Title: Endocannabinoids and N-acylethanolamines in venous plasma of fetal sheep

Venous blood was sampled from sheep fetuses whose mothers were kept at low altitude, as controls for a chronic high-altitude hypoxia model. Plasma was analysed with a targeted panel of endocannabinoids and related lipids: monoacylglycerols, N-acylethanolamines and N-acylglycines formed from fatty acids of various lengths.

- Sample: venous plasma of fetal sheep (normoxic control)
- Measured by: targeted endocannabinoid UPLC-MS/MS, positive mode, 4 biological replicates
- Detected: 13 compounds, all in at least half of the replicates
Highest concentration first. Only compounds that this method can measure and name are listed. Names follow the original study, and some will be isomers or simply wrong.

NAE 18:0; MG 18:1; MG 18:2; MG 20:4; NAE 18:1; NAGly 18:1; NAE 22:4; NAE 22:6; NAGly 20:4; NAE 18:2; NAE 20:4; NAE 18:3; NAE 20:3.

Stearoylethanolamide heads the list, ahead of the oleoyl and linoleoyl monoacylglycerols. Among the polyunsaturated ethanolamides, the docosatetraenoyl and docosahexaenoyl species (NAE 22:4, NAE 22:6) rank above anandamide.